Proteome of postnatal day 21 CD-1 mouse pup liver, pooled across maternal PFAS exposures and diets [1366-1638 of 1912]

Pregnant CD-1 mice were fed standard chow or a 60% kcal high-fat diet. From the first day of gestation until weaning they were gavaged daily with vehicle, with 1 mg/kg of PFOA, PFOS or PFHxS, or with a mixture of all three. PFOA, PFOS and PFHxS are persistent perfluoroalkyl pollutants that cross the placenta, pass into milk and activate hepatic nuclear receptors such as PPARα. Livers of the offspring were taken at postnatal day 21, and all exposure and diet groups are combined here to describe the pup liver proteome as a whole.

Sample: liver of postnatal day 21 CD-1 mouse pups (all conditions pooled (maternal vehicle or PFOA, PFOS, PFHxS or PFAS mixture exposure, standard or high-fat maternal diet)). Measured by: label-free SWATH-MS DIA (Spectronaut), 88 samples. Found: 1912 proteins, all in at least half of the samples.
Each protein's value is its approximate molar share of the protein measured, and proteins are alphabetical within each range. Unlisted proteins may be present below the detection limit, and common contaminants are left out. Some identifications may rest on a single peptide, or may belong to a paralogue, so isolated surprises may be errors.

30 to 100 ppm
Gene,Accession,Protein name
Abcb11,Q9QY30,Bile salt export pump
Abcd2,Q61285,ATP-binding cassette sub-family D member 2
Abcf1,Q6P542,ATP-binding cassette sub-family F member 1
Abhd11,Q8K4F5,sn-1-specific diacylglycerol lipase ABHD11
Acnat1,A2AKK5,Acyl-coenzyme A amino acid N-acyltransferase 1
Acsf3,Q3URE1,"Malonate--CoA ligase ACSF3, mitochondrial"
Acsm3,Q3UNX5,"Acyl-coenzyme A synthetase ACSM3, mitochondrial"
Acss3,Q14DH7,"Acyl-CoA synthetase short-chain family member 3, mitochondrial"
Afg3l2,Q8JZQ2,Mitochondrial inner membrane m-AAA protease component AFG3L2
Ahnak,E9Q616,AHNAK nucleoprotein (desmoyokin)
Akr1c19,G3X9Y6,"Aldo-keto reductase family 1, member C19"
Akr1e2,Q9DCT1,"1,5-anhydro-D-fructose reductase"
Alcam,Q61490,CD166 antigen
Aldh16a1,Q571I9,Aldehyde dehydrogenase family 16 member A1
Ambp,Q07456,Protein AMBP
Anp32e,P97822,Acidic leucine-rich nuclear phosphoprotein 32 family member E
Anpep,P97449,Aminopeptidase N
Anxa3,O35639,Annexin A3
Ap2a1,P17426,AP-2 complex subunit alpha-1
Apcs,P12246,Serum amyloid P-component
Api5,O35841,Apoptosis inhibitor 5
Apoa2,P09813,Apolipoprotein A-II
Apob,E9Q414,Apolipoprotein B-100
Arf4,P61750,ADP-ribosylation factor 4
Arfgap2,Q99K28,ADP-ribosylation factor GTPase-activating protein 2
Armc1,Q9D7A8,Armadillo repeat-containing protein 1
Arpc1b,Q9WV32,Actin-related protein 2/3 complex subunit 1B
Aspg,A0JNU3,60 kDa lysophospholipase
Atp13a1,Q9EPE9,Endoplasmic reticulum transmembrane helix translocase
Atp5pf,P97450,"ATP synthase peripheral stalk subunit F6, mitochondrial"
Atp6v0d1,P51863,V-type proton ATPase subunit d 1
Atp6v1e1,P50518,V-type proton ATPase subunit E 1
Banf1,O54962,Barrier-to-autointegration factor
Bgn,P28653,Biglycan
C4b,P01029,Complement C4-B
Ca14,Q9WVT6,Carbonic anhydrase 14
Cacybp,Q9CXW3,Calcyclin-binding protein
Capn2,O08529,Calpain-2 catalytic subunit
Capns1,O88456,Calpain small subunit 1
Cdipt,Q8VDP6,CDP-diacylglycerol--inositol 3-phosphatidyltransferase
Cdk5rap3,Q99LM2,CDK5 regulatory subunit-associated protein 3
Ces2c,Q91WG0,Acylcarnitine hydrolase
Cgn,P59242,Cingulin
Ckm,P07310,Creatine kinase M-type
Clpp,O88696,"ATP-dependent Clp protease proteolytic subunit, mitochondrial"
Clu,Q06890,Clusterin
Cmas,Q99KK2,N-acylneuraminate cytidylyltransferase
Cnbp,P53996,CCHC-type zinc finger nucleic acid binding protein
Col6a1,Q04857,Collagen alpha-1(VI) chain
Col6a3,E9PWQ3,"Collagen, type VI, alpha 3"
Coq3,Q8BMS4,"Ubiquinone biosynthesis O-methyltransferase, mitochondrial"
Coq7,P97478,"NADPH-dependent 3-demethoxyubiquinone 3-hydroxylase, mitochondrial"
Coro1c,Q9WUM4,Coronin-1C
Crk,Q64010,Adapter molecule crk
Crkl,P47941,Crk-like protein
Csde1,Q91W50,Cold shock domain-containing protein E1
Cse1l,Q9ERK4,Exportin-2
Ctnnb1,Q02248,Catenin beta-1
Ctse,P70269,Cathepsin E
Cycs,P62897,"Cytochrome c, somatic"
Cyp2a22,B2RXZ2,Cyp2a22 protein
Cyp2c23,E9Q5K4,Cytochrome P450 2C44
Cyp3a13,Q64464,Cytochrome P450 3A13
Czib,Q8BHG2,CXXC motif containing zinc binding protein
D2hgdh,Q8CIM3,"D-2-hydroxyglutarate dehydrogenase, mitochondrial"
Dab2,P98078,Disabled homolog 2
Ddx39b,Q9Z1N5,Spliceosome RNA helicase Ddx39b
Ddx6,P54823,Probable ATP-dependent RNA helicase DDX6
Dera,Q91YP3,Deoxyribose-phosphate aldolase
Des,P31001,Desmin
Dhx15,O35286,ATP-dependent RNA helicase DHX15
Dkc1,Q9ESX5,H/ACA ribonucleoprotein complex subunit DKC1
Dpp3,Q99KK7,Dipeptidyl peptidase 3
Dpysl2,O08553,Dihydropyrimidinase-related protein 2
Dsp,E9Q557,Desmoplakin
Dync1h1,Q9JHU4,Cytoplasmic dynein 1 heavy chain 1
Dync1i2,O88487,Cytoplasmic dynein 1 intermediate chain 2
Eif3h,Q91WK2,Eukaryotic translation initiation factor 3 subunit H
Eif3k,Q9DBZ5,Eukaryotic translation initiation factor 3 subunit K
Eif3m,Q99JX4,Eukaryotic translation initiation factor 3 subunit M
Eif4e,P63073,Eukaryotic translation initiation factor 4E
Eif4h,Q9WUK2,Eukaryotic translation initiation factor 4H
Elavl1,P70372,ELAV-like protein 1
Emc1,Q8C7X2,ER membrane protein complex subunit 1
Epn1,Q80VP1,Epsin-1
Erlin2,Q8BFZ9,Erlin-2
F2,P19221,Prothrombin
FAM120A,Q6A0A9,Constitutive coactivator of PPAR-gamma-like protein 1
Fcgrt,Q61559,IgG receptor FcRn large subunit p51
Fech,P22315,"Ferrochelatase, mitochondrial"
Fhl1,P97447,Four and a half LIM domains protein 1
Fkbp8,O35465,Peptidyl-prolyl cis-trans isomerase FKBP8
Flna,Q8BTM8,Filamin-A
G3bp2,P97379,Ras GTPase-activating protein-binding protein 2
Gaa,P70699,Lysosomal alpha-glucosidase
Gart,Q64737,Trifunctional purine biosynthetic protein adenosine-3
Gbe1,Q9D6Y9,"1,4-alpha-glucan-branching enzyme"
Gchfr,P99025,GTP cyclohydrolase 1 feedback regulatory protein
Get3,O54984,ATPase GET3
Gls2,Q571F8,"Glutaminase liver isoform, mitochondrial"
Gmfb,Q9CQI3,Glia maturation factor beta
Gnpnat1,Q9JK38,Glucosamine 6-phosphate N-acetyltransferase
Gorasp2,Q99JX3,Golgi reassembly-stacking protein 2
Gpd1l,Q3ULJ0,Glycerol-3-phosphate dehydrogenase 1-like protein
Gps1,Q99LD4,COP9 signalosome complex subunit 1
Gpx4,O70325,Phospholipid hydroperoxide glutathione peroxidase GPX4
Gsn,P13020,Gelsolin
Gstm4,Q8R5I6,Glutathione S-transferase Mu 4
Gstm7,Q80W21,Glutathione S-transferase Mu 7
H2-Q10,P01898,"H-2 class I histocompatibility antigen, Q10 alpha chain"
Hmbs,P22907,Porphobilinogen deaminase
Hmox2,O70252,Heme oxygenase 2
Hnrnpa0,Q9CX86,Heterogeneous nuclear ribonucleoprotein A0
Hnrnph2,P70333,Heterogeneous nuclear ribonucleoprotein H2
Hnrnpr,Q8VHM5,Heterogeneous nuclear ribonucleoprotein R
Hp1bp3,Q3TEA8,Heterochromatin protein 1-binding protein 3
Hrg,Q9ESB3,Histidine-rich glycoprotein
Hsd17b7,O88736,3-keto-steroid reductase/17-beta-hydroxysteroid dehydrogenase 7
Hsd3b7,Q9EQC1,3 beta-hydroxysteroid dehydrogenase type 7
Hsph1,Q61699,Heat shock protein 105 kDa
Htatip2,Q9Z2G9,Protein HTATIP2
Hykk,Q5U5V2,Hydroxylysine kinase
Hypk,Q9CR41,Huntingtin-interacting protein K
Ifi47,Q61635,GTP-binding protein
Ighg1,P01868,Ig gamma-1 chain C region secreted form
Ighg2b,P01867,Immunoglobulin heavy constant gamma 2B
Igtp,Q9DCE9,Immunity-related GTPase family M protein 3
Ilk,O55222,Scaffold protein ILK
Inhca,Q9DBD0,Inhibitor of carbonic anhydrase
Ipo7,Q9EPL8,Importin-7
Kif5c,P28738,Kinesin heavy chain isoform 5C
Kpna3,O35344,Importin subunit alpha-4
Lamp1,P11438,Lysosome-associated membrane glycoprotein 1
Ldhb,P16125,L-lactate dehydrogenase B chain
Lima1,Q9ERG0,LIM domain and actin-binding protein 1
Lmnb2,P21619,Lamin-B2
Lpin1,Q91ZP3,Phosphatidate phosphatase LPIN1
Lrp1,Q91ZX7,Prolow-density lipoprotein receptor-related protein 1
Lsm2,O35900,U6 snRNA-associated Sm-like protein LSm2
Lsm8,Q6ZWM4,U6 snRNA-associated Sm-like protein LSm8
Lss,Q8BLN5,Lanosterol synthase
Lta4h,P24527,Leukotriene A-4 hydrolase
Lzic,Q8K3C3,Protein LZIC
Man2a1,P27046,Alpha-mannosidase 2
Map2k3,O09110,Dual specificity mitogen-activated protein kinase kinase 3
Mat2a,Q3THS6,S-adenosylmethionine synthase isoform type-2
Mavs,Q8VCF0,Mitochondrial antiviral-signaling protein
Metap1,Q8BP48,Methionine aminopeptidase 1
Mov10,P23249,Putative helicase MOV-10
Mpp1,P70290,55 kDa erythrocyte membrane protein
Mrpl40,Q9Z2Q5,Large ribosomal subunit protein mL40
Mrpl58,Q8R035,Large ribosomal subunit protein mL62
Mrpl9,Q99N94,Large ribosomal subunit protein bL9m
Mrps22,Q9CXW2,Small ribosomal subunit protein mS22
Mrps23,Q8VE22,Small ribosomal subunit protein mS23
Mrps27,Q8BK72,Small ribosomal subunit protein mS27
mt-Nd2,P03893,NADH-ubiquinone oxidoreductase chain 2
Mtnd5,P03921,NADH-ubiquinone oxidoreductase chain 5
Mvk,Q9R008,Mevalonate kinase
Mvp,Q9EQK5,Major vault protein
Mybbp1a,Q7TPV4,Myb-binding protein 1A
Myg1,Q9JK81,MYG1 exonuclease
Myl12a,Q6ZWQ9,"Myosin, light chain 12A, regulatory, non-sarcomeric"
Myo1c,Q9WTI7,Unconventional myosin-Ic
Myoz1,Q9JK37,Myozenin-1
Naga,Q9QWR8,Alpha-N-acetylgalactosaminidase
Nans,Q99J77,N-acetylneuraminate-9-phosphate synthase
Nap1l4,Q78ZA7,Nucleosome assembly protein 1-like 4
Naxd,Q9CZ42,ATP-dependent (S)-NAD(P)H-hydrate dehydratase
Naxe,Q8K4Z3,NAD(P)H-hydrate epimerase
Ndufa12,Q7TMF3,NADH dehydrogenase [ubiquinone] 1 alpha subcomplex subunit 12
Ndufb9,Q9CQJ8,NADH dehydrogenase [ubiquinone] 1 beta subcomplex subunit 9
Ndufs6,P52503,"NADH dehydrogenase [ubiquinone] iron-sulfur protein 6, mitochondrial"
Neb,E9Q1W3,Nebulin
Nme3,Q9WV85,Nucleoside diphosphate kinase 3
Nomo1,Q6GQT9,BOS complex subunit NOMO1
Nop56,Q9D6Z1,Nucleolar protein 56
Npepl1,Q6NSR8,Probable aminopeptidase NPEPL1
Nploc4,P60670,Nuclear protein localization protein 4 homolog
Opa1,P58281,"Dynamin-like GTPase OPA1, mitochondrial"
Otub1,Q7TQI3,Ubiquitin thioesterase OTUB1
Pacsin2,Q9WVE8,Protein kinase C and casein kinase substrate in neurons protein 2
Pcyox1,Q9CQF9,Prenylcysteine oxidase 1
Pcyt1a,P49586,Choline-phosphate cytidylyltransferase A
Pdcd4,Q61823,Programmed cell death protein 4
Pdhx,Q8BKZ9,"Pyruvate dehydrogenase protein X component, mitochondrial"
Pdlim1,O70400,PDZ and LIM domain protein 1
Pex11a,Q9Z211,Peroxisomal membrane protein 11A
Pfkfb1,P70266,"6-phosphofructo-2-kinase/fructose-2,6-bisphosphatase 1"
Phyhd1,Q9DB26,Phytanoyl-CoA dioxygenase domain-containing protein 1
Pitpna,P53810,Phosphatidylinositol transfer protein alpha isoform
Plec,Q9QXS1,Plectin
Plpp3,Q99JY8,Phospholipid phosphatase 3
Poldip2,Q91VA6,Polymerase delta-interacting protein 2
Ppp1cb,P62141,Serine/threonine-protein phosphatase PP1-beta catalytic subunit
Ppp1r7,Q3UM45,Protein phosphatase 1 regulatory subunit 7
Prpsap1,Q9D0M1,Phosphoribosyl pyrophosphate synthase-associated protein 1
Prrc1,Q3UPH1,Protein PRRC1
Psmb10,O35955,Proteasome subunit beta type-10
Psmb9,P28076,Proteasome subunit beta type-9
Psmd7,P26516,26S proteasome non-ATPase regulatory subunit 7
Psmd9,Q9CR00,26S proteasome non-ATPase regulatory subunit 9
Ptcd3,Q14C51,Small ribosomal subunit protein mS39
Purb,O35295,Transcriptional regulator protein Pur-beta
Q5EBG8,Q5EBG8,Uncharacterized protein C1orf50 homolog
Qars1,Q8BML9,Glutamine--tRNA ligase
Rad23a,P54726,UV excision repair protein RAD23 homolog A
Rbm14,Q8C2Q3,RNA-binding protein 14
Rbm3,O89086,RNA-binding protein 3
Rbp4,Q00724,Retinol-binding protein 4
Rdh16f2,Q8K3M1,Cis-retinol/3alpha hydroxysterol short-chain dehydrogenase-like protein
Rer1,Q9CQU3,Protein RER1
Retsat,Q64FW2,"All-trans-retinol 13,14-reductase"
Rras,P10833,Ras-related protein R-Ras
Rsl1d1,Q8BVY0,Ribosomal L1 domain-containing protein 1
Rtn4,Q99P72,Reticulon-4
RTRAF,Q9CQE8,"RNA transcription, translation and transport factor protein"
Ruvbl1,P60122,RuvB-like 1
Sacm1l,Q9EP69,Phosphatidylinositol-3-phosphatase SAC1
Safb,D3YXK2,Scaffold attachment factor B1
Scfd1,Q8BRF7,Sec1 family domain-containing protein 1
Scrn3,Q3TMH2,Secernin-3
Sdhb,Q9CQA3,"Succinate dehydrogenase [ubiquinone] iron-sulfur subunit, mitochondrial"
Sephs1,Q8BH69,"Selenide, water dikinase 1"
Serpina1b,P22599,Alpha-1-antitrypsin 1-2
Sf1,Q64213,Splicing factor 1
Sf3a1,Q8K4Z5,Splicing factor 3A subunit 1
Sf3b1,Q99NB9,Splicing factor 3B subunit 1
Sfxn1,Q99JR1,Sideroflexin-1
Sgpl1,Q8R0X7,Sphingosine-1-phosphate lyase 1
Slc25a12,Q8BH59,"Electrogenic aspartate/glutamate antiporter SLC25A12, mitochondrial"
Slc67a1,Q78KK3,Solute carrier family 22 member 18
Slc6a12,P31651,Sodium- and chloride-dependent betaine transporter
Slmap,Q3URD3,Sarcolemmal membrane-associated protein
Snap23,O09044,Synaptosomal-associated protein 23
Snrpa1,P57784,U2 small nuclear ribonucleoprotein A'
Snx5,Q9D8U8,Sorting nexin-5
Snx6,Q6P8X1,Sorting nexin-6
Sod3,O09164,Extracellular superoxide dismutase [Cu-Zn]
Sptbn2,Q68FG2,Spectrin beta chain
Srm,Q64674,Spermidine synthase
Srp14,P16254,Signal recognition particle 14 kDa protein
Srp54,P14576,Signal recognition particle subunit SRP54
Srp68,Q8BMA6,Signal recognition particle subunit SRP68
Srp72,F8VQC1,Signal recognition particle subunit SRP72
Stat1,P42225,Signal transducer and activator of transcription 1
Stbd1,Q8C7E7,Starch-binding domain-containing protein 1
Sts,P50427,Steryl-sulfatase
Sugct,Q7TNE1,Succinyl-CoA:glutarate CoA-transferase
Surf4,Q64310,Surfeit locus protein 4
Tagln,P37804,Transgelin
Tcea1,P10711,Transcription elongation factor A protein 1
Tfr2,Q9JKX3,Transferrin receptor protein 2
Timm13,P62075,Mitochondrial import inner membrane translocase subunit Tim13
Tm9sf2,P58021,Transmembrane 9 superfamily member 2
Tmed5,Q9CXE7,Transmembrane emp24 domain-containing protein 5
Tmem214,Q8BM55,Transmembrane protein 214
Tmx2,Q9D710,Thioredoxin-related transmembrane protein 2
Tpd52l2,Q9CYZ2,Tumor protein D54
Tpk1,Q9R0M5,Thiamine pyrophosphokinase 1
Tpp2,Q64514,Tripeptidyl-peptidase 2
Tsfm,Q9CZR8,"Elongation factor Ts, mitochondrial"
Txnrd2,Q9JLT4,"Thioredoxin reductase 2, mitochondrial"
U2af2,P26369,Splicing factor U2AF 65 kDa subunit
Uap1l1,Q3TW96,UDP-N-acetylhexosamine pyrophosphorylase-like protein 1
Ube2k,P61087,Ubiquitin-conjugating enzyme E2 K
Uchl3,Q9JKB1,Ubiquitin carboxyl-terminal hydrolase isozyme L3
Ufl1,Q8CCJ3,E3 UFM1-protein ligase 1
Uggt1,Q6P5E4,UDP-glucose:glycoprotein glucosyltransferase 1
Ugt1a6,Q64435,UDP-glucuronosyltransferase 1A6
Umps,P13439,Uridine 5'-monophosphate synthase
Upf1,Q9EPU0,Regulator of nonsense transcripts 1
Vwa5a,Q99KC8,von Willebrand factor A domain-containing protein 5A